Title: Transcription elongation factor SPT4-B (Supt4h1b), Mus musculus [Q9Z199]

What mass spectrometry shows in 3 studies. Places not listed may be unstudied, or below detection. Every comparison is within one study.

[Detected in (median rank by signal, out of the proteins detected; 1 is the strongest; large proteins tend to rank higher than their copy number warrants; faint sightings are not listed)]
- testis [#3100 of 5200 (1 study)]
- colon (Mus musculus with Citrobacter rodentium) [#3300 of 4700 (1 study)]

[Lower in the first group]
- TLR9 ligand added vs none, in wild-type B cells stimulated with anti-IgM and anti-CD40 [splenic CD23+ B cells from mice, purified and stimulated in vitro]: 1.7× (n=4)